== Cytosolic proteome of cultured mouse mesothelial cells without liver fluke exposure (1 to 264 of 2644) ==

Mesothelial cells form the lining of the peritoneal cavity, which juveniles of the liver fluke Fasciola hepatica cross after leaving the intestine. Cultured mouse mesothelial cells were used as a single host cell type in a co-culture model. This page covers the cytosolic fraction of unexposed control cultures.

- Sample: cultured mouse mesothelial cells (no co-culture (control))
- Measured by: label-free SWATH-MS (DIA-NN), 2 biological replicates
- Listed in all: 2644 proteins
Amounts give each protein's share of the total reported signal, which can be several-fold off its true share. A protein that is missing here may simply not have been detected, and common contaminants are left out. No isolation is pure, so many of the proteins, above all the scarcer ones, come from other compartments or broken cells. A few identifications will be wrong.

symbol,amount (%),found in
Actg1,4,2/2
Gapdh,3.5,2/2
Hsp90ab1,2.7,2/2
Pkm,2.2,2/2
Ppia,1.8,2/2
Prdx1,1.7,2/2
Eef2,1.1,2/2
Eef1a1,1.1,2/2
Nme1,1,2/2
Eno1,0.98,2/2
Hsp90b1,0.77,2/2
Tubb5,0.73,2/2
Rps25,0.72,2/2
Rhoc/Rhoa,0.71,2/2
Hsp90aa1,0.7,2/2
Eef1g,0.7,2/2
Hspa8,0.67,2/2
Rps26,0.66,2/2
Rps18,0.62,2/2
Ywhae,0.62,2/2
Tkt,0.61,2/2
Rps27a,0.61,2/2
Rps9,0.6,2/2
Rps3a,0.59,2/2
Txn,0.58,2/2
Rpl22,0.57,2/2
Pgk1,0.57,2/2
Praf2,0.55,2/2
Tuba1b,0.54,2/2
Ncl,0.53,2/2
Ran,0.5,2/2
Rps13,0.49,2/2
Tuba3a/Tuba4a,0.49,2/2
Ctsz,0.48,2/2
Rps3,0.46,2/2
Rpsa,0.46,2/2
Eef1b,0.45,2/2
Rps28,0.45,2/2
Anxa2,0.44,2/2
Rps11,0.44,2/2
Rps4x,0.44,2/2
Cfl1,0.43,2/2
Fau,0.43,2/2
Pa2g4,0.43,2/2
Rps6,0.42,2/2
Akr1b1,0.41,2/2
Rpl13a,0.4,2/2
Txnrd1,0.39,2/2
Rps15a,0.39,2/2
Rpl35a,0.38,2/2
S100a6,0.38,2/2
Rps2,0.37,2/2
Rpl18,0.37,2/2
Rpl34,0.37,2/2
Akr1b10,0.37,2/2
Calr,0.36,2/2
Aldoa,0.35,2/2
Rpl8,0.35,2/2
Ldha,0.34,2/2
Rpl26,0.33,2/2
Rpl10a,0.32,2/2
Cse1l,0.32,2/2
Eif4a2/Eif4a1,0.32,2/2
Tagln2,0.31,2/2
Rpl12,0.31,2/2
Rps16,0.31,2/2
Rpl13,0.3,2/2
Rpl6,0.3,2/2
Hspa5,0.3,2/2
Rpl7a,0.29,2/2
Rps8,0.29,2/2
transcript=maker-scaffold10x_62_pilon-snap-gene-0.31-mRNA-1,0.28,2/2
Hspa1l,0.28,2/2
Rpl4,0.28,2/2
Gstp1,0.26,2/2
Rack1,0.26,2/2
Rps14,0.26,2/2
Rpl27,0.25,2/2
Adgb,0.25,1/2
Psmc2,0.24,2/2
Ahsa1,0.24,2/2
Rplp2,0.24,2/2
Pklr,0.23,2/2
Rpl5,0.23,2/2
P4hb,0.22,2/2
Rplp0,0.22,2/2
Akr1b8,0.22,2/2
Srsf2,0.22,2/2
Rps12,0.22,2/2
Anxa1,0.22,2/2
Crip2,0.22,2/2
Atic,0.22,2/2
Mdh1,0.21,2/2
Rpl14,0.21,2/2
Gsta4,0.21,2/2
Rpl3,0.21,2/2
Pfn1,0.2,2/2
Rpl35,0.2,2/2
Rpl7,0.2,2/2
Eef1d,0.2,2/2
Ranbp1,0.2,2/2
Tpi1,0.19,2/2
Eno3,0.19,2/2
Tuba4a,0.19,2/2
Cct2,0.19,2/2
Nsf,0.19,2/2
Pdha1,0.19,2/2
Ldhb,0.19,2/2
Rpl11,0.18,2/2
Rpl30,0.18,2/2
H2bc9/H2bc21/H2bc4/…,0.18,2/2
Rpl19,0.18,2/2
Snd1,0.18,2/2
Rps21,0.18,2/2
Rps10,0.18,2/2
Pebp1,0.18,2/2
Ak2,0.18,2/2
Cct4,0.18,2/2
Psma1,0.17,2/2
Akr1a1,0.17,2/2
Rexo2,0.17,2/2
Crot,0.17,2/2
Blvrb,0.17,2/2
Rps20,0.17,2/2
Rpl23a,0.17,2/2
Stip1,0.17,2/2
Cct6a,0.17,2/2
Rpl15,0.17,2/2
Arhgdia,0.16,2/2
H4c1,0.16,2/2
Npm1,0.16,2/2
Rpl24,0.16,2/2
Pdia3,0.16,2/2
Cct5,0.16,2/2
Psma7,0.16,2/2
Rpl23,0.15,2/2
Acadl,0.15,2/2
Rpl31,0.15,2/2
Rps7,0.15,2/2
Pcna,0.15,2/2
Prdx6,0.15,2/2
Fkbp1a,0.15,2/2
Rps5,0.15,2/2
Rps19,0.14,2/2
Rpl10,0.14,2/2
Eif6,0.14,2/2
Cct8,0.14,2/2
Cbr1b,0.14,2/2
Rpl36,0.14,2/2
Rpl27a,0.14,2/2
Cct3,0.14,2/2
Eif4a1,0.14,2/2
Clic1,0.13,2/2
H3-5/H3c1/H3c2/…,0.13,2/2
Ppa1,0.13,2/2
Eif5a,0.13,2/2
Ube2n,0.13,2/2
Gdi2,0.12,2/2
Cct7,0.12,2/2
Psma4,0.12,2/2
Hnrnpu,0.12,2/2
Srm,0.12,2/2
H1-2,0.12,2/2
Rpl17,0.12,2/2
Kars1,0.12,2/2
Prps2,0.12,2/2
Rpl28,0.12,2/2
Syncrip,0.12,2/2
Ptges3,0.12,2/2
Nudc,0.12,2/2
Rps15,0.11,2/2
Rpl18a,0.11,2/2
Pgam1,0.11,2/2
Kpnb1,0.11,2/2
Pabpc1,0.11,2/2
Ptgr1,0.11,2/2
Hnrnpk,0.11,2/2
Tcp1,0.11,2/2
Eif4b,0.11,2/2
Psmd3,0.11,2/2
Fkbp4,0.11,2/2
Taldo1,0.11,2/2
Rpl21,0.11,2/2
Lgals1,0.11,2/2
Psat1,0.1,2/2
Akr1e2,0.1,2/2
Acly,0.1,2/2
Rps23,0.1,2/2
St13,0.1,2/2
Sh3bgrl,0.1,2/2
Tpm4,0.1,2/2
Serbp1,0.1,2/2
Pfdn2,0.1,2/2
Uba1y/Uba1,0.099,2/2
transcript=maker-scaffold10x_43_pilon-augustus-gene-0.69-mRNA-1,0.099,2/2
Rps27/Rps27l,0.099,2/2
Rpl38,0.098,2/2
Aars1,0.098,2/2
Hprt1,0.098,2/2
Prdx2,0.098,2/2
Arf2,0.097,2/2
Sub1,0.097,2/2
Cbr3,0.097,2/2
Rbbp4/Rbbp7,0.096,2/2
Fasn,0.093,2/2
Gmps,0.093,2/2
Ywhah,0.093,2/2
Rcn3,0.092,2/2
Trap1,0.092,2/2
Rpl36a,0.092,2/2
Arf4/Arf5/Arf2,0.091,2/2
Hmgb1,0.091,2/2
Ipo5,0.09,2/2
transcript=maker-scaffold10x_1074_pilon-snap-gene-0.107-mRNA-1,0.09,2/2
Vcp,0.09,2/2
Eif2s3x,0.089,2/2
Eml2,0.089,2/2
Nedd4,0.088,2/2
Snrpb/Snrpn,0.088,2/2
Got1,0.087,2/2
Tpt1,0.087,2/2
Ddb1,0.086,2/2
Psmd2,0.086,2/2
Adh5,0.086,2/2
Gdi1,0.086,2/2
Ssb,0.086,2/2
Ahcy,0.086,2/2
Uba1,0.085,2/2
Anxa5,0.085,2/2
Yes1,0.084,1/2
Fkbp3,0.084,2/2
Ppib,0.084,2/2
Psmb1,0.084,2/2
Ddx3x,0.083,2/2
Hspb1,0.083,2/2
Ahnak,0.082,2/2
Prdx4,0.082,2/2
Eif2s1,0.08,2/2
Rac1,0.08,2/2
Ugdh,0.08,2/2
Hspe1,0.079,2/2
Pgd,0.079,2/2
Set,0.078,2/2
Nutf2,0.078,2/2
Wdr1,0.078,2/2
Ube2v2,0.078,2/2
Msn,0.077,2/2
Snrpd3,0.077,2/2
Cltc,0.077,2/2
Esd,0.076,2/2
Park7,0.076,2/2
Hint1,0.075,2/2
Pfdn6,0.075,2/2
Rad23b,0.075,2/2
Rab35,0.075,2/2
Aldoart2,0.075,2/2
Acp1,0.074,2/2
Nasp,0.074,2/2
Tbca,0.073,2/2
Rpl9,0.073,2/2
Hspa4,0.072,2/2
Rtcb,0.072,2/2
Cfl2,0.072,2/2
Impdh2,0.07,2/2

Glycolytic enzymes (Gapdh, Pkm, Eno1, Pgk1), Hsp90, translation elongation factors and many small ribosomal subunit proteins dominate, consistent with a soluble cytosolic extract. Redox proteins such as peroxiredoxin-1 and thioredoxin also rank high.